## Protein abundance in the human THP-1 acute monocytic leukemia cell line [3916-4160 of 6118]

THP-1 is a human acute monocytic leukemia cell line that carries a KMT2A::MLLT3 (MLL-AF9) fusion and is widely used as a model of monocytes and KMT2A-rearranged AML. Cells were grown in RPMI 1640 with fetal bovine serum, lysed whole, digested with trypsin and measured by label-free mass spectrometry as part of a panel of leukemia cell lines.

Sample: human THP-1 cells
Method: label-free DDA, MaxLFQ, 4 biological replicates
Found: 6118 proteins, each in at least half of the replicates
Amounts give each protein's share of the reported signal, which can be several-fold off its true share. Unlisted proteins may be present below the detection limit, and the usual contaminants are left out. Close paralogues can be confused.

3916. RPS6KB1 | 16 ppm
3917. FBXO30 | 16 ppm
3918. SLC33A1 | 16 ppm
3919. FNDC3A | 16 ppm
3920. MKKS | 16 ppm
3921. MKRN2 | 16 ppm
3922. GPT2 | 16 ppm
3923. MYLK | 16 ppm, detected in 3 of 4
3924. CD33 | 16 ppm
3925. OTULINL | 16 ppm
3926. SRBD1 | 16 ppm
3927. CGREF1 | 16 ppm
3928. RMND5A | 16 ppm
3929. RBCK1 | 16 ppm
3930. CIAO2A | 16 ppm
3931. ACADSB | 16 ppm
3932. TPMT | 15 ppm
3933. RPIA | 15 ppm
3934. ACSL5 | 15 ppm
3935. URI1 | 15 ppm
3936. MIER1 | 15 ppm
3937. HMOX1 | 15 ppm
3938. UNC93B1 | 15 ppm
3939. INTS2 | 15 ppm
3940. GDE1 | 15 ppm
3941. TAOK1 | 15 ppm
3942. SLC17A5 | 15 ppm
3943. GOLGA5 | 15 ppm
3944. FXN | 15 ppm
3945. OGFOD3 | 15 ppm
3946. TRAPPC5 | 15 ppm
3947. EP300 | 15 ppm
3948. TMEM63A | 15 ppm
3949. PURA | 15 ppm
3950. GCLC | 15 ppm
3951. TSTD1 | 15 ppm, detected in 3 of 4
3952. PSTPIP2 | 15 ppm
3953. GATB | 15 ppm
3954. MANBA | 15 ppm
3955. POLE4 | 15 ppm
3956. NMNAT3 | 15 ppm
3957. THTPA | 15 ppm, detected in 2 of 4
3958. RAB3D | 15 ppm
3959. NECTIN2 | 15 ppm
3960. AKT2 | 15 ppm
3961. NOP10 | 15 ppm
3962. PGGT1B | 15 ppm
3963. UBR2 | 15 ppm
3964. HPS6 | 15 ppm
3965. C1orf52 | 15 ppm
3966. ERCC3 | 15 ppm
3967. ANKS1A | 15 ppm
3968. VPS72 | 15 ppm
3969. SETD1A | 15 ppm
3970. R3HDM1 | 15 ppm
3971. DYNLT1 | 15 ppm
3972. UTP11 | 15 ppm
3973. SH3BP5L | 15 ppm
3974. VPS53 | 15 ppm
3975. DDX49 | 15 ppm
3976. DLG1 | 15 ppm
3977. TOR3A | 15 ppm
3978. FCGRT | 15 ppm
3979. PHF14 | 15 ppm
3980. JAK1 | 15 ppm
3981. PRMT3 | 15 ppm
3982. MYEF2 | 15 ppm
3983. ZNF146 | 15 ppm
3984. PRKAR2B | 15 ppm
3985. COMMD8 | 15 ppm
3986. INTS11 | 15 ppm
3987. TOM1 | 15 ppm
3988. CBLL1 | 15 ppm
3989. SCYL2 | 15 ppm
3990. IFT27 | 15 ppm
3991. GTF2E2 | 15 ppm
3992. AGPAT3 | 15 ppm
3993. GPATCH1 | 15 ppm
3994. C2CD5 | 15 ppm
3995. SMG8 | 15 ppm
3996. TOLLIP | 15 ppm
3997. SELPLG | 15 ppm, detected in 3 of 4
3998. MRPL28 | 15 ppm
3999. CLEC16A | 15 ppm
4000. MTMR12 | 15 ppm
4001. RALGAPA2 | 15 ppm
4002. SLC43A3 | 15 ppm
4003. TMEM41A | 15 ppm
4004. SNIP1 | 15 ppm
4005. MZT2A | 15 ppm
4006. REPIN1 | 15 ppm
4007. ALG8 | 15 ppm
4008. RGS10 | 15 ppm
4009. BCR | 15 ppm
4010. RGS19 | 15 ppm
4011. ATG16L1 | 15 ppm
4012. ZNF644 | 15 ppm
4013. CRK | 15 ppm
4014. SPTLC2 | 15 ppm
4015. ADAM17 | 15 ppm
4016. ACTR10 | 15 ppm
4017. PXMP2 | 15 ppm
4018. BST2 | 15 ppm
4019. CTSH | 15 ppm
4020. DAXX | 15 ppm
4021. DIPK2A | 14 ppm
4022. PCGF1 | 14 ppm
4023. MCM3AP | 14 ppm
4024. FAHD1 | 14 ppm
4025. SLC25A20 | 14 ppm
4026. SCAP | 14 ppm
4027. NDUFB8 | 14 ppm
4028. NSRP1 | 14 ppm
4029. CBX8 | 14 ppm
4030. NLRC3 | 14 ppm, detected in 2 of 4
4031. UFSP2 | 14 ppm
4032. CHMP1B | 14 ppm
4033. ALKBH5 | 14 ppm
4034. STX3 | 14 ppm
4035. DDX31 | 14 ppm
4036. MFF | 14 ppm
4037. TPRKB | 14 ppm
4038. RNF113A | 14 ppm
4039. SCAF1 | 14 ppm
4040. ISG15 | 14 ppm
4041. ING5 | 14 ppm
4042. NSMCE2 | 14 ppm
4043. GHITM | 14 ppm
4044. PDCD2 | 14 ppm
4045. MPHOSPH6 | 14 ppm
4046. MBD2 | 14 ppm
4047. NMRAL1 | 14 ppm
4048. TAF10 | 14 ppm
4049. STK39 | 14 ppm
4050. UTP23 | 14 ppm
4051. OCIAD2 | 14 ppm
4052. ECD | 14 ppm
4053. ALG11 | 14 ppm
4054. PPIC | 14 ppm
4055. PNKP | 14 ppm
4056. RASA2 | 14 ppm
4057. RASA1 | 14 ppm
4058. POM121 | 14 ppm
4059. DDHD1 | 14 ppm, detected in 2 of 4
4060. MRPL20 | 14 ppm
4061. COX6A1 | 14 ppm, detected in 3 of 4
4062. GALM | 14 ppm
4063. EIF4ENIF1 | 14 ppm
4064. EMC2 | 14 ppm
4065. MPP1 | 14 ppm
4066. TCF20 | 14 ppm
4067. SLC25A15 | 14 ppm
4068. STRIP1 | 14 ppm
4069. TWF1 | 14 ppm
4070. NEDD4 | 14 ppm
4071. MSI2 | 14 ppm
4072. DDX28 | 14 ppm
4073. BRCA1 | 14 ppm
4074. PAK4 | 14 ppm
4075. COQ7 | 14 ppm
4076. UBE2R2 | 14 ppm
4077. ERLEC1 | 14 ppm
4078. RSRC1 | 14 ppm
4079. TRAPPC13 | 14 ppm
4080. WASH3P/WASH2P/WASHC1 | 14 ppm
4081. ATP11B | 14 ppm
4082. APOBEC3B | 14 ppm
4083. GPNMB | 14 ppm, detected in 3 of 4
4084. TIMM23/TIMM23B | 14 ppm
4085. KIF21A | 14 ppm, detected in 3 of 4
4086. FAM120B | 14 ppm
4087. COA6 | 14 ppm
4088. MRPL55 | 14 ppm
4089. MED14 | 14 ppm
4090. TRAPPC4 | 14 ppm
4091. MGAT1 | 14 ppm
4092. DHTKD1 | 14 ppm
4093. ZWILCH | 14 ppm
4094. SELENOH | 14 ppm
4095. SDHAF4 | 14 ppm
4096. ZNF281 | 14 ppm
4097. METTL2B/METTL2A | 14 ppm
4098. FBXO22 | 14 ppm
4099. HDAC3 | 14 ppm
4100. CNOT7 | 14 ppm
4101. SEPTIN5 | 14 ppm
4102. FADD | 14 ppm
4103. ATG5 | 14 ppm
4104. DDB2 | 14 ppm
4105. MAX | 14 ppm
4106. CC2D1B | 14 ppm
4107. SNX12 | 14 ppm
4108. CTPS2 | 14 ppm
4109. ELOVL1 | 14 ppm
4110. TIMM17B | 14 ppm
4111. CDAN1 | 14 ppm
4112. RAB11B | 14 ppm
4113. TEX30 | 14 ppm
4114. FAM76B | 14 ppm
4115. ADA | 14 ppm
4116. PATZ1 | 14 ppm
4117. CCDC91 | 14 ppm
4118. KDM5C | 14 ppm
4119. SETMAR | 14 ppm
4120. GOLGA4 | 14 ppm
4121. ZNF24 | 13 ppm
4122. SMAP1 | 13 ppm
4123. CIAO3 | 13 ppm
4124. TOR1B | 13 ppm
4125. MED20 | 13 ppm
4126. SPR | 13 ppm
4127. MRPL41 | 13 ppm
4128. FKBPL | 13 ppm
4129. MRM3 | 13 ppm
4130. NFKBIB | 13 ppm
4131. MRFAP1 | 13 ppm
4132. ZNF592 | 13 ppm
4133. GPALPP1 | 13 ppm
4134. RABGAP1L | 13 ppm
4135. TRUB1 | 13 ppm
4136. TXNL4A | 13 ppm
4137. PTPN9 | 13 ppm
4138. RFTN1 | 13 ppm
4139. PIP5K1A | 13 ppm
4140. VKORC1 | 13 ppm
4141. NADSYN1 | 13 ppm
4142. TTC17 | 13 ppm
4143. PRDM2 | 13 ppm, detected in 3 of 4
4144. HRC | 13 ppm
4145. RSRC2 | 13 ppm
4146. COMMD10 | 13 ppm
4147. GINS2 | 13 ppm, detected in 3 of 4
4148. COPS7A | 13 ppm
4149. ACOX3 | 13 ppm
4150. ABT1 | 13 ppm
4151. PHC2 | 13 ppm
4152. DCTN6 | 13 ppm
4153. RFX5 | 13 ppm
4154. HMG20B | 13 ppm
4155. TBC1D1 | 13 ppm
4156. ARNT | 13 ppm
4157. ASL | 13 ppm
4158. GSTZ1 | 13 ppm
4159. MLLT1 | 13 ppm
4160. RAP1A | 13 ppm